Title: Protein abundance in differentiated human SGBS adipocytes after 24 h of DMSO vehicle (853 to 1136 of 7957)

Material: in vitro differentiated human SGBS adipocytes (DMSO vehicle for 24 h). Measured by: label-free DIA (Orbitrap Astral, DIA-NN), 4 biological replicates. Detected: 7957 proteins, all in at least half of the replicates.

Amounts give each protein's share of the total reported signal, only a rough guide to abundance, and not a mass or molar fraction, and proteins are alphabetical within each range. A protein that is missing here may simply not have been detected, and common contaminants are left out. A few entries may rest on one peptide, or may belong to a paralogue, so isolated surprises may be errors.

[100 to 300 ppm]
gene	protein
AACS	Acetoacetyl-CoA synthetase
ABCB7	Iron-sulfur clusters transporter ABCB7, mitochondrial
ABCD3	ATP-binding cassette sub-family D member 3
ABHD15	Protein ABHD15
ACAD11	Acyl-CoA dehydrogenase family member 11
ACAD9	Complex I assembly factor ACAD9, mitochondrial
ACOT7	Cytosolic acyl coenzyme A thioester hydrolase
ADRM1	Proteasomal ubiquitin receptor ADRM1
AGK	Acylglycerol kinase, mitochondrial
AHSA1	Activator of 90 kDa heat shock protein ATPase homolog 1
AIFM2	Ferroptosis suppressor protein 1
AIMP2	Aminoacyl tRNA synthase complex-interacting multifunctional protein 2
AKAP12	A-kinase anchor protein 12
AKR7A2	Aflatoxin B1 aldehyde reductase member 2
ALDH18A1	Delta-1-pyrroline-5-carboxylate synthase
ALDH6A1	Methylmalonate-semialdehyde/malonate-semialdehyde dehydrogenase [acylating], mitochondrial
ANO10	Anoctamin-10
ANP32B	Acidic leucine-rich nuclear phosphoprotein 32 family member B
ANXA4	Annexin A4
ANXA7	Annexin A7
AP2B1	AP-2 complex subunit beta
AP2M1	AP-2 complex subunit mu
APBB1IP	Amyloid beta A4 precursor protein-binding family B member 1-interacting protein
APEX1	DNA repair nuclease/redox regulator APEX1
APOOL	MICOS complex subunit MIC27
ARHGAP1	Rho GTPase-activating protein 1
ARL1	ADP-ribosylation factor-like protein 1
ATAD3A	ATPase family AAA domain-containing protein 3A
ATP6V0C	V-type proton ATPase 16 kDa proteolipid subunit c
ATP6V0D1	V-type proton ATPase subunit d 1
ATP6V1B2	V-type proton ATPase subunit B, brain isoform
BBOX1	Gamma-butyrobetaine dioxygenase
BCAT1	Branched-chain-amino-acid aminotransferase, cytosolic
BCKDHB	2-oxoisovalerate dehydrogenase subunit beta, mitochondrial
BTF3L4	Transcription factor BTF3 homolog 4
CAPN2	Calpain-2 catalytic subunit
CAST	Calpastatin
CCN2	CCN family member 2
CD63	CD63 antigen
CDK11B	Cyclin-dependent kinase 11B
CES2	Cocaine esterase
CFL2	Cofilin-2
CLINT1	Clathrin interactor 1
CMPK1	UMP-CMP kinase
CNIH4	Protein cornichon homolog 4
COA3	Cytochrome c oxidase assembly factor 3 homolog, mitochondrial
COPB1	Coatomer subunit beta
COPB2	Coatomer subunit beta'
COPE	Coatomer subunit epsilon
CPNE3	Copine-3
CSTF1	Cleavage stimulation factor subunit 1
CTSA	Lysosomal protective protein
CTSZ	Cathepsin Z
CYB5R1	NADH-cytochrome b5 reductase 1
DAD1	Dolichyl-diphosphooligosaccharide--protein glycosyltransferase subunit DAD1
DBI	Acyl-CoA-binding protein
DCP1A	mRNA-decapping enzyme 1A
DCTN1	Dynactin subunit 1
DDB1	DNA damage-binding protein 1
DDX21	Nucleolar RNA helicase 2
DDX3X	ATP-dependent RNA helicase DDX3X
DENND4C	DENN domain-containing protein 4C
DENR	Density-regulated protein
DHRS11	Dehydrogenase/reductase SDR family member 11
DHRS4	Dehydrogenase/reductase SDR family member 4
DHX9	ATP-dependent RNA helicase A
DIAPH2	Protein diaphanous homolog 2
DNAJC3	DnaJ homolog subfamily C member 3
DNM1L	Dynamin-1-like protein
DPM1	Dolichol-phosphate mannosyltransferase subunit 1
DPP3	Dipeptidyl peptidase 3
DYNC1I2	Cytoplasmic dynein 1 intermediate chain 2
DYNC1LI2	Cytoplasmic dynein 1 light intermediate chain 2
DYNLL1	Dynein light chain 1, cytoplasmic
ECI1	Enoyl-CoA delta isomerase 1, mitochondrial
EIF1	Eukaryotic translation initiation factor 1
EIF2S1	Eukaryotic translation initiation factor 2 subunit 1
EIF3A	Eukaryotic translation initiation factor 3 subunit A
EIF3C	Eukaryotic translation initiation factor 3 subunit C
EIF3D	Eukaryotic translation initiation factor 3 subunit D
EIF3E	Eukaryotic translation initiation factor 3 subunit E
EIF3F	Eukaryotic translation initiation factor 3 subunit F
EIF3I	Eukaryotic translation initiation factor 3 subunit I
EIF3J	Eukaryotic translation initiation factor 3 subunit J
EIF4A2	Eukaryotic initiation factor 4A-II
EIF4E	Eukaryotic translation initiation factor 4E
EIF4G3	Eukaryotic translation initiation factor 4 gamma 3
EIF4H	Eukaryotic translation initiation factor 4H
EIF6	Eukaryotic translation initiation factor 6
ELOVL5	Very long chain fatty acid elongase 5
ELOVL6	Very long chain fatty acid elongase 6
ERAP1	Endoplasmic reticulum aminopeptidase 1
ERP44	Endoplasmic reticulum resident protein 44
ETF1	Eukaryotic peptide chain release factor subunit 1
EXOC5	Exocyst complex component 5
FAHD1	Oxaloacetate tautomerase FAHD1, mitochondrial
FAM162A	Protein FAM162A
FARSB	Phenylalanine--tRNA ligase beta subunit
FKBP10	Peptidyl-prolyl cis-trans isomerase FKBP10
FLNB	Filamin-B
G3BP1	Ras GTPase-activating protein-binding protein 1
GBP2	Guanylate-binding protein 2
GCDH	Glutaryl-CoA dehydrogenase, mitochondrial
GET3	ATPase GET3
GLIPR2	Golgi-associated plant pathogenesis-related protein 1
GLOD4	Glyoxalase domain-containing protein 4
GNAI2	Guanine nucleotide-binding protein G(i) subunit alpha-2
GPD2	Glycerol-3-phosphate dehydrogenase, mitochondrial
GPNMB	Transmembrane glycoprotein NMB
GPS1	COP9 signalosome complex subunit 1
GRIPAP1	GRIP1-associated protein 1
GRPEL1	GrpE protein homolog 1, mitochondrial
GSPT1	Eukaryotic peptide chain release factor GTP-binding subunit ERF3A
GSR	Glutathione reductase, mitochondrial
GSTM1	Glutathione S-transferase Mu 1
GYG2	Glycogenin-2
HACD2	Very-long-chain (3R)-3-hydroxyacyl-CoA dehydratase 2
HARS1	Histidine--tRNA ligase, cytoplasmic
HDLBP	Vigilin
HECTD4	Probable E3 ubiquitin-protein ligase HECTD4
HEXB	Beta-hexosaminidase subunit beta
HMGB1	High mobility group protein B1
HMGCL	Hydroxymethylglutaryl-CoA lyase, mitochondrial
HMGCS1	Hydroxymethylglutaryl-CoA synthase, cytoplasmic
HNRNPA3	Heterogeneous nuclear ribonucleoprotein A3
HTRA1	Serine protease HTRA1
IDH3B	Isocitrate dehydrogenase [NAD] subunit beta, mitochondrial
IMPDH2	Inosine-5'-monophosphate dehydrogenase 2
IPO5	Importin-5
ITPRID2	Protein ITPRID2
KDELR1	ER lumen protein-retaining receptor 1
KIF5B	Kinesin-1 heavy chain
KTN1	Kinectin
KYAT3	Kynurenine--oxoglutarate transaminase 3
LGALS1	Galectin-1
LIPA	Lysosomal acid lipase/cholesteryl ester hydrolase
LNPK	Endoplasmic reticulum junction formation protein lunapark
LTA4H	Leukotriene A-4 hydrolase
LXN	Latexin
MACF1	Microtubule-actin cross-linking factor 1, isoforms 1/2/3/4/5
MAPK1	Mitogen-activated protein kinase 1
MAPRE1	Microtubule-associated protein RP/EB family member 1
MAT2A	S-adenosylmethionine synthase isoform type-2
MCCC1	Methylcrotonoyl-CoA carboxylase subunit alpha, mitochondrial
MFGE8	Lactadherin
MICOS13	MICOS complex subunit MIC13
MLEC	Malectin
MLYCD	Malonyl-CoA decarboxylase, mitochondrial
MRPL37	Large ribosomal subunit protein mL37
MRPL4	Large ribosomal subunit protein uL4m
MTIF3	Translation initiation factor IF-3, mitochondrial
MTOR	Serine/threonine-protein kinase mTOR
MYADM	Myeloid-associated differentiation marker
MYH10	Myosin-10
NAGK	N-acetyl-D-glucosamine kinase
NANS	N-acetylneuraminate-9-phosphate synthase
NAP1L1	Nucleosome assembly protein 1-like 1
NAP1L4	Nucleosome assembly protein 1-like 4
NDUFA10	NADH dehydrogenase [ubiquinone] 1 alpha subcomplex subunit 10, mitochondrial
NDUFA11	NADH dehydrogenase [ubiquinone] 1 alpha subcomplex subunit 11
NDUFA12	NADH dehydrogenase [ubiquinone] 1 alpha subcomplex subunit 12
NDUFB5	NADH dehydrogenase [ubiquinone] 1 beta subcomplex subunit 5, mitochondrial
NDUFB9	NADH dehydrogenase [ubiquinone] 1 beta subcomplex subunit 9
NES	Nestin
NEU1	Sialidase-1
NIPSNAP3A	Protein NipSnap homolog 3A
NPC2	NPC intracellular cholesterol transporter 2
NUCKS1	Nuclear ubiquitous casein and cyclin-dependent kinase substrate 1
NUDT16	U8 snoRNA-decapping enzyme
OLA1	Obg-like ATPase 1
OPA1	Dynamin-like GTPase OPA1, mitochondrial
OSBPL11	Oxysterol-binding protein-related protein 11
OTUB1	Ubiquitin thioesterase OTUB1
PALLD	Palladin
PCCB	Propionyl-CoA carboxylase beta chain, mitochondrial
PCM1	Pericentriolar material 1 protein
PDE1B	Dual specificity calcium/calmodulin-dependent 3',5'-cyclic nucleotide phosphodiesterase 1B
PDE3B	cGMP-inhibited 3',5'-cyclic phosphodiesterase 3B
PDLIM5	PDZ and LIM domain protein 5
PDLIM7	PDZ and LIM domain protein 7
PIGG	GPI ethanolamine phosphate transferase 2, catalytic subunit
PIK3R3	Phosphatidylinositol 3-kinase regulatory subunit gamma
PITPNB	Phosphatidylinositol transfer protein beta isoform
PLIN3	Perilipin-3
PLOD1	Procollagen-lysine,2-oxoglutarate 5-dioxygenase 1
PNPLA6	Patatin-like phospholipase domain-containing protein 6
PPFIBP1	Liprin-beta-1
PRDX3	Thioredoxin-dependent peroxide reductase, mitochondrial
PREP	Prolyl endopeptidase
PRMT1	Protein arginine N-methyltransferase 1
PSMB10	Proteasome subunit beta type-10
PSMB7	Proteasome subunit beta type-7
PSMC2	26S proteasome regulatory subunit 7
PSMC6	26S proteasome regulatory subunit 10B
PSMD4	26S proteasome non-ATPase regulatory subunit 4
PSMD7	26S proteasome non-ATPase regulatory subunit 7
PSMD8	26S proteasome non-ATPase regulatory subunit 8
PTBP1	Polypyrimidine tract-binding protein 1
PTGES3	Prostaglandin E synthase 3
PTGR1	Prostaglandin reductase 1
PTTG1IP	Pituitary tumor-transforming gene 1 protein-interacting protein
QPRT	Nicotinate-nucleotide pyrophosphorylase [carboxylating]
RAB13	Ras-related protein Rab-13
RAB21	Ras-related protein Rab-21
RALA	Ras-related protein Ral-A
RDH11	Retinol dehydrogenase 11
RHOC	Rho-related GTP-binding protein RhoC
RMDN3	Regulator of microtubule dynamics protein 3
RNPEP	Aminopeptidase B
RO60	RNA-binding protein RO60
RPL28	Large ribosomal subunit protein eL28
RPS23	Small ribosomal subunit protein uS12
RPS26	Small ribosomal subunit protein eS26
RPS27	Small ribosomal subunit protein eS27
RPS29	Small ribosomal subunit protein uS14
RRBP1	Ribosome-binding protein 1
RSU1	Ras suppressor protein 1
RUVBL1	RuvB-like 1
S100A13	Protein S100-A13
SCCPDH	Saccharopine dehydrogenase-like oxidoreductase
SEC11A	Signal peptidase complex catalytic subunit SEC11A
SEC23A	Protein transport protein Sec23A
SEH1L	Nucleoporin SEH1
SERPINB1	Leukocyte elastase inhibitor
SFXN1	Sideroflexin-1
SLC25A10	Mitochondrial dicarboxylate carrier
SLC25A13	Electrogenic aspartate/glutamate antiporter SLC25A13, mitochondrial
SLC25A22	Mitochondrial glutamate carrier 1
SLC25A24	Mitochondrial adenyl nucleotide antiporter SLC25A24
SLC27A3	Long-chain fatty acid transport protein 3
SLC3A2	Amino acid transporter heavy chain SLC3A2
SMARCC2	SWI/SNF complex subunit SMARCC2
SOD2	Superoxide dismutase [Mn], mitochondrial
SPR	Sepiapterin reductase
SRM	Spermidine synthase
SRP14	Signal recognition particle 14 kDa protein
SRPRB	Signal recognition particle receptor subunit beta
SRSF7	Serine/arginine-rich splicing factor 7
STAT3	Signal transducer and activator of transcription 3
STON1	Stonin-1
STT3A	Dolichyl-diphosphooligosaccharide--protein glycosyltransferase subunit STT3A
STX12	Syntaxin-12
SVIL	Supervillin
SYNM	Synemin
TARS1	Threonine--tRNA ligase 1, cytoplasmic
TFG	Protein TFG
TGM2	Protein-glutamine gamma-glutamyltransferase 2
TGOLN2	Trans-Golgi network integral membrane protein 2
TM7SF2	Delta(14)-sterol reductase TM7SF2
TM9SF3	Transmembrane 9 superfamily member 3
TMED2	Transmembrane emp24 domain-containing protein 2
TMEM109	Voltage-gated monoatomic cation channel TMEM109
TMEM120A	Transmembrane protein 120A
TMEM131	Transmembrane protein 131
TMEM167A	Protein kish-A
TMEM205	Transmembrane protein 205
TNKS1BP1	182 kDa tankyrase-1-binding protein
TNPO1	Transportin-1
TOMM22	Mitochondrial import receptor subunit TOM22 homolog
TP53I3	Quinone oxidoreductase PIG3
TPD52L2	Tumor protein D54
TPM1	Tropomyosin alpha-1 chain
TRAPPC8	Trafficking protein particle complex subunit 8
TSPO	Translocator protein
TTC7B	Tetratricopeptide repeat protein 7B
TUT4	Terminal uridylyltransferase 4
UBE2D3	Ubiquitin-conjugating enzyme E2 D3
UBE2V1	Ubiquitin-conjugating enzyme E2 variant 1
UCHL1	Ubiquitin carboxyl-terminal hydrolase isozyme L1
UCP1	Mitochondrial brown fat uncoupling protein 1
UEVLD	Ubiquitin-conjugating enzyme E2 variant 3
UQCRB	Cytochrome b-c1 complex subunit 7
USO1	General vesicular transport factor p115
VAPB	Vesicle-associated membrane protein-associated protein B/C
VARS1	Valine--tRNA ligase
VPS29	Vacuolar protein sorting-associated protein 29
VPS33B	Vacuolar protein sorting-associated protein 33B
VPS4A	Vacuolar protein sorting-associated protein 4A
WASHC5	WASH complex subunit 5
WDR91	WD repeat-containing protein 91
WIPF2	WAS/WASL-interacting protein family member 2
XRCC6	X-ray repair cross-complementing protein 6
YARS2	Tyrosine--tRNA ligase, mitochondrial
YBX3	Y-box-binding protein 3